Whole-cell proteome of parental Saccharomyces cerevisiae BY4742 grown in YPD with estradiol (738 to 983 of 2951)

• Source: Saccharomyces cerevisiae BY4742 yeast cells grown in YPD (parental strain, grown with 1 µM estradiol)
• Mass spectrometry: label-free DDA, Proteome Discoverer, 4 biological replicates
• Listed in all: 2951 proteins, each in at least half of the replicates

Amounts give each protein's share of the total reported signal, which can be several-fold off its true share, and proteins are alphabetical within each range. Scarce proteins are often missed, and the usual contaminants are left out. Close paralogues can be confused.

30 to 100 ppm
tRNA(Thr) (cytosine(32)-N(3))-methyltransferase (ABP140) [Q08641]; Homocitrate dehydratase, mitochondrial (ACO2) [P39533]; Probable oxidoreductase AIM17 (AIM17) [P23180]; Ribosome biogenesis protein ALB1 (ALB1) [P47019]; AMP deaminase (AMD1) [P15274]; Aspartyl aminopeptidase 4 (APE4) [P38821]; Actin-related protein 2/3 complex subunit 4 (ARC19) [P33204]; Actin-related protein 2/3 complex subunit 1 (ARC40) [P38328]; N-terminal acetyltransferase A complex catalytic subunit ARD1 (ARD1) [P07347]; Phospho-2-dehydro-3-deoxyheptonate aldolase, phenylalanine-inhibited (ARO3) [P14843]; ATP synthase subunit 5, mitochondrial (ATP5) [P09457]; ATP synthase subunit d, mitochondrial (ATP7) [P30902]; NADPH-dependent 1-acyldihydroxyacetone phosphate reductase (AYR1) [P40471]; Protein BCP1 (BCP1) [Q06338]; (R,R)-butanediol dehydrogenase (BDH1) [P39714]; Protein BMH2 (BMH2) [P34730]; Ribosome biogenesis protein BMS1 (BMS1) [Q08965]; Probable kynurenine--oxoglutarate transaminase BNA3 (BNA3) [P47039]; Nicotinate-nucleotide pyrophosphorylase [carboxylating] (BNA6) [P43619]; Ribosome biogenesis protein BRX1 (BRX1) [Q08235]; Protein CAJ1 (CAJ1) [P39101]; F-actin-capping protein subunit alpha (CAP1) [P28495].
Arginase (CAR1) [P00812]; Cytochrome c peroxidase, mitochondrial (CCP1) [P00431]; Hsp90 co-chaperone Cdc37 (CDC37) [P06101]; General negative regulator of transcription subunit 1 (CDC39) [P25655]; Phosphatidylethanolamine N-methyltransferase (CHO2) [P05374]; Casein kinase II subunit beta' (CKB2) [P38930]; Peptidyl-prolyl cis-trans isomerase CYP7 (CPR7) [P47103]; Cruciform DNA-recognizing protein 1 (CRP1) [P38845]; Importin alpha re-exporter (CSE1) [P33307]; Phosphatidylinositol transfer protein CSR1 (CSR1) [Q06705]; Cu(2+) suppressing and bleomycin sensitive protein 1 (CUB1) [Q08977]; Mannosyl-oligosaccharide glucosidase (CWH41) [P53008]; Dipeptidyl aminopeptidase B (DAP2) [P18962]; ATP-dependent RNA helicase DBP10 (DBP10) [Q12389]; ATP-dependent RNA helicase DBP9 (DBP9) [Q06218]; m7GpppX diphosphatase (DCS1) [Q06151]; Stress protein DDR48 (DDR48) [P18899]; RNA polymerase II degradation factor 1 (DEF1) [P35732]; Exosome complex exonuclease DIS3 (DIS3) [Q08162]; Protein DOM34 (DOM34) [P33309]; Transcription elongation factor S-II (DST1) [P07273]; Deoxyuridine 5'-triphosphate nucleotidohydrolase (DUT1) [P33317].
Probable ATP-dependent RNA helicase DHR1 (ECM16) [Q04217]; Proteasome component ECM29 (ECM29) [P38737]; EH domain-containing and endocytosis protein 1 (EDE1) [P34216]; Protein-lysine N-methyltransferase EFM5 (EFM5) [P53200]; Medium-chain fatty acid ethyl ester synthase/esterase 2 (EHT1) [P38295]; Eisosome protein 1 (EIS1) [Q05050]; Elongator complex protein 2 (ELP2) [P42935]; ER membrane protein complex subunit 1 (EMC1) [P25574]; Endosomal protein P24B (EMP24) [P32803]; Protein EMP47 (EMP47) [P43555]; Actin cytoskeleton-regulatory complex protein END3 (END3) [P39013]; Essential nuclear protein 1 (ENP1) [P38333]; Squalene epoxidase ERG1 (ERG1) [P32476]; Sterol-4-alpha-carboxylate 3-dehydrogenase ERG26, decarboxylating (ERG26) [P53199]; 3-keto-steroid reductase ERG27 (ERG27) [Q12452]; Delta(24(24(1)))-sterol reductase ERG4 (ERG4) [P25340]; Protein ERP1 (ERP1) [Q05359]; Pre-rRNA-processing protein ESF1 (ESF1) [Q06344]; Peptidyl-prolyl cis-trans isomerase ESS1 (ESS1) [P22696]; Enhancer of translation termination 1 (ETT1) [Q08421]; Cytosine deaminase (FCY1) [Q12178]; Folic acid synthesis protein FOL1 (FOL1) [P53848].
Peptidyl-prolyl cis-trans isomerase FPR2 (FPR2) [P32472]; Translation initiation factor eIF2B subunit delta (GCD2) [P12754]; Translation initiation factor eIF2B subunit alpha (GCN3) [P14741]; Aminomethyltransferase, mitochondrial (GCV1) [P48015]; Guanosine-diphosphatase (GDA1) [P32621]; Serine/threonine-protein kinase GIN4 (GIN4) [Q12263]; High-affinity glutamine permease (GNP1) [P48813]; Monothiol glutaredoxin-3 (GRX3) [Q03835]; Glycogen [starch] synthase isoform 2 (GSY2) [P27472]; Hsp90 co-chaperone HCH1 (HCH1) [P53834]; Heterogeneous nuclear rnp K-like protein 2 (HEK2) [P38199]; Protein HGH1 (HGH1) [P48362]; Histidinol-phosphate aminotransferase (HIS5) [P07172]; Imidazole glycerol phosphate synthase hisHF (HIS7) [P33734]; Protein arginine N-methyltransferase 1 (HMT1) [P38074]; Bis(5'-adenosyl)-triphosphatase (HNT2) [P49775]; Nuclear polyadenylated RNA-binding protein 4 (HRP1) [Q99383]; Class E vacuolar protein-sorting machinery protein HSE1 (HSE1) [P38753]; Heat shock protein 78, mitochondrial (HSP78) [P33416]; Glutathione peroxidase-like peroxiredoxin HYR1 (HYR1) [P40581]; Very-long-chain 3-oxoacyl-CoA reductase (IFA38) [P38286]; U3 small nucleolar ribonucleoprotein protein IMP3 (IMP3) [P32899].
U3 small nucleolar ribonucleoprotein protein IMP4 (IMP4) [P53941]; Increased sodium tolerance protein 2 (IST2) [P38250]; ISWI chromatin-remodeling complex ATPase ISW1 (ISW1) [P38144]; Glycolipid 2-alpha-mannosyltransferase (KRE2) [P27809]; Alpha-1,2 mannosyltransferase KTR1 (KTR1) [P27810]; Leucine aminopeptidase 2 (LAP2) [Q10740]; Serine palmitoyltransferase 1 (LCB1) [P25045]; Serine palmitoyltransferase 2 (LCB2) [P40970]; 2-isopropylmalate synthase 2, mitochondrial (LEU9) [Q12166]; LAS seventeen-binding protein 3 (LSB3) [P43603]; Succinate--CoA ligase [ADP-forming] subunit beta, mitochondrial (LSC2) [P53312]; Homoisocitrate dehydrogenase, mitochondrial (LYS12) [P40495]; Saccharopine dehydrogenase [NADP(+), L-glutamate-forming] (LYS9) [P38999]; Protein MAK11 (MAK11) [P20484]; Methionine aminopeptidase 2 (MAP2) [P38174]; DNA replication licensing factor MCM4 (MCM4) [P30665]; NADH-cytochrome b5 reductase 2 (MCR1) [P36060]; Ubiquitin-like protein MDY2 (MDY2) [Q12285]; Folylpolyglutamate synthase (MET7) [Q08645]; S-methyl-5'-thioadenosine phosphorylase (MEU1) [Q07938]; GrpE protein homolog, mitochondrial (MGE1) [P38523]; Probable alpha-1,6-mannosyltransferase MNN11 (MNN11) [P46985].
Alpha-1,2-mannosyltransferase MNN2 (MNN2) [P38069]; Alpha-1,2-mannosyltransferase MNN5 (MNN5) [P46982]; Multiple RNA-binding domain-containing protein 1 (MRD1) [Q06106]; Putative aldehyde dehydrogenase-like protein YHR039C (MSC7) [P38694]; ATP-dependent RNA helicase MSS116, mitochondrial (MSS116) [P15424]; Maintenance of telomere capping protein 1 (MTC1) [P47018]; Myosin-1 (MYO1) [P08964]; NET1-associated nuclear protein 1 (NAN1) [Q02931]; NGG1-interacting factor 3 (NIF3) [P53081]; Omega-amidase NIT3 (NIT3) [P49954]; Nucleolar complex protein 2 (NOC2) [P39744]; Nucleolar complex-associated protein 3 (NOC3) [Q07896]; Nucleolar complex protein 4 (NOC4) [Q06512]; H/ACA ribonucleoprotein complex subunit NOP10 (NOP10) [Q6Q547]; Nucleolar protein 13 (NOP13) [P53883]; Nucleolar protein 4 (NOP4) [P37838]; GPN-loop GTPase 1 (NPA3) [P47122]; NAD-capped RNA hydrolase NPY1 (NPY1) [P53164]; Ribosome biogenesis protein NSA2 (NSA2) [P40078]; Dolichyl-diphosphooligosaccharide--protein glycosyltransferase subunit 3 (OST3) [P48439]; RNA polymerase II-associated protein 1 (PAF1) [P38351]; Actin cytoskeleton-regulatory complex protein PAN1 (PAN1) [P32521].
2-dehydropantoate 2-reductase (PAN5) [P38787]; Phosphoacetylglucosamine mutase (PCM1) [P38628]; Prohibitin-2 (PHB2) [P50085]; Phosphate system positive regulatory protein PHO81 (PHO81) [P17442]; Calcium-transporting ATPase 1 (PMR1) [P13586]; Dolichyl-phosphate-mannose--protein mannosyltransferase 4 (PMT4) [P46971]; Probable phosphoglycerate mutase PMU1 (PMU1) [P36069]; FACT complex subunit POB3 (POB3) [Q04636]; Pore membrane protein of 33 kDa (POM33) [Q12164]; Serine/threonine-protein phosphatase T (PPT1) [P53043]; Saccharolysin (PRD1) [P25375]; Proteasome subunit beta type-4 (PRE1) [P22141]; Proteasome subunit beta type-5 (PRE2) [P30656]; Proteasome subunit beta type-1 (PRE3) [P38624]; Proteasome subunit beta type-7 (PRE4) [P30657]; Peroxiredoxin PRX1, mitochondrial (PRX1) [P34227]; Importin subunit beta-3 (PSE1) [P32337]; Pre-tRNA-processing protein PTA1 (PTA1) [Q01329]; [Pyruvate dehydrogenase [acetyl-transferring]]-phosphatase 1, mitochondrial (PTC5) [Q12511]; tRNA pseudouridine synthase 1 (PUS1) [Q12211]; Periodic tryptophan protein 1 (PWP1) [P21304]; Pyruvate kinase 2 (PYK2) [P52489].
Glutamine-dependent NAD(+) synthetase (QNS1) [P38795]; UDP-N-acetylglucosamine pyrophosphorylase (QRI1) [P43123]; UV excision repair protein RAD23 (RAD23) [P32628]; Flap endonuclease 1 (RAD27) [P26793]; rRNA processing protein RCL1 (RCL1) [Q08096]; Rho GDP-dissociation inhibitor (RDI1) [Q12434]; Coatomer subunit delta (RET2) [P43621]; Coatomer subunit zeta (RET3) [P53600]; GTP-binding protein RHO3 (RHO3) [Q00245]; Bifunctional protein RIB2 (RIB2) [Q12362]; 3,4-dihydroxy-2-butanone 4-phosphate synthase (RIB3) [Q99258]; Ribosome biogenesis ATPase RIX7 (RIX7) [Q07844]; E3 ubiquitin-protein ligase listerin (RKR1) [Q04781]; Ribosome biogenesis protein RLP24 (RLP24) [Q07915]; DNA-directed RNA polymerase I subunit RPA43 (RPA43) [P46669]; DNA-directed RNA polymerases I, II, and III subunit RPABC5 (RPB10) [P22139]; DNA-directed RNA polymerases I, II, and III subunit RPABC1 (RPB5) [P20434]; Ribosome biogenesis protein RPF2 (RPF2) [P36160]; Large ribosomal subunit protein eL36A (RPL36A) [P05745]; Ubiquitin-ribosomal protein eL40A fusion protein (RPL40A) [P0CH08]; Large ribosomal subunit protein uL6B (RPL9B) [P51401]; 26S proteasome regulatory subunit RPN10 (RPN10) [P38886].
DNA-directed RNA polymerases I, II, and III subunit RPABC2 (RPO26) [P20435]; DNA-directed RNA polymerase III subunit RPC1 (RPO31) [P04051]; ATP-dependent rRNA helicase RRP3 (RRP3) [P38712]; COPII coat assembly protein SEC16 (SEC16) [P48415]; Protein transport protein SEC61 (SEC61) [P32915]; SED5-binding protein 3 (SFB3) [P38810]; Phosphatidylinositol transfer protein SFH5 (SFH5) [P47008]; Protein arginine N-methyltransferase SFM1 (SFM1) [Q12314]; Outer spore wall assembly protein SHE10 (SHE10) [P53075]; Superkiller protein 3 (SKI3) [P17883]; 1-acyl-sn-glycerol-3-phosphate acyltransferase (SLC1) [P33333]; Carbon catabolite-derepressing protein kinase (SNF1) [P06782]; 5'-AMP-activated protein kinase subunit gamma (SNF4) [P12904]; Protein SOK2 (SOK2) [P53438]; 6-phosphogluconolactonase 3 (SOL3) [P38858]; 27S pre-rRNA (guanosine(2922)-2'-O)-methyltransferase (SPB1) [P25582]; Transcription factor SPN1 (SPN1) [Q06505]; Guanine nucleotide exchange factor SRM1 (SRM1) [P21827]; Signal recognition particle subunit SRP68 (SRP68) [P38687]; Signal recognition particle subunit SRP72 (SRP72) [P38688]; Sec sixty-one protein homolog (SSH1) [P38353]; Iron-sulfur cluster biogenesis chaperone, mitochondrial (SSQ1) [Q05931].
A-factor-processing enzyme (STE23) [Q06010]; Nuclear cap-binding protein complex subunit 1 (STO1) [P34160]; Ceramide-binding protein SVF1 (SVF1) [Q05515]; Importin beta SMX1 (SXM1) [Q04175]; tRNA acetyltransferase TAN1 (TAN1) [P53072]; Tricalbin-2 (TCB2) [P48231]; Carboxypeptidase Y inhibitor (TFS1) [P14306]; Triacylglycerol lipase 3 (TGL3) [P40308]; Mitochondrial import inner membrane translocase subunit TIM44 (TIM44) [Q01852]; Mitochondrial import inner membrane translocase subunit TIM9 (TIM9) [O74700]; Protein TMA108 (TMA108) [P40462]; Translation machinery-associated protein 7 (TMA7) [Q3E764]; DNA topoisomerase 2 (TOP2) [P06786]; Tropomyosin-1 (TPM1) [P17536]; Trehalose synthase complex regulatory subunit TPS3 (TPS3) [P38426]; tRNA (guanosine(18)-2'-O)-methyltransferase (TRM3) [Q07527]; tRNA (guanine-N(7)-)-methyltransferase (TRM8) [Q12009]; tRNA (guanine-N(7)-)-methyltransferase non-catalytic subunit TRM82 (TRM82) [Q03774]; Tubulin alpha-3 chain (TUB3) [P09734]; Thiosulfate sulfurtransferase TUM1 (TUM1) [Q08686]; Ubiquitin-conjugating enzyme E2 1 (UBC1) [P21734]; Ubiquitin carboxyl-terminal hydrolase 3 (UBP3) [Q01477].
Ubiquitin carboxyl-terminal hydrolase 6 (UBP6) [P43593]; 4-aminobutyrate aminotransferase (UGA1) [P17649]; Uridylate kinase (URA6) [P15700]; CTP synthase 2 (URA8) [P38627]; U3 small nucleolar RNA-associated protein 10 (UTP10) [P42945]; U3 small nucleolar RNA-associated protein 21 (UTP21) [Q06078]; U3 small nucleolar RNA-associated protein 4 (UTP4) [Q06679]; Vacuolar protein 8 (VAC8) [P39968]; Vacuolar protein sorting-associated protein 21 (VPS21) [P36017]; Pyridoxal phosphate homeostasis protein (YBL036C) [P38197]; ATP-dependent bile acid permease (YBT1) [P32386]; Metal resistance protein YCF1 (YCF1) [P39109]; Casein kinase I homolog 2 (YCK2) [P23292]; Uncharacterized ABC transporter ATP-binding protein YDR061W (YDR061W) [Q12298]; Uncharacterized peptidase YFR006W (YFR006W) [P43590]; Citrate/oxoglutarate carrier protein (YHM2) [Q04013]; LOG family protein YJL055W (YJL055W) [P47044]; Prefoldin subunit 6 (YKE2) [P52553]; IML2-like protein YKR018C (YKR018C) [P36114]; Cell membrane protein YLR413W (YLR413W) [Q06689]; Damage-control phosphatase YMR027W (YMR027W) [Q04371]; Uncharacterized protein YNL134C (YNL134C) [P53912].
Uncharacterized protein YOL098C (YOL098C) [Q12496]; GTP-binding protein YPT52 (YPT52) [P36018]; GTP-binding protein YPT6 (YPT6) [Q99260]; RDS3 complex subunit 10 (YSF3) [P0C074].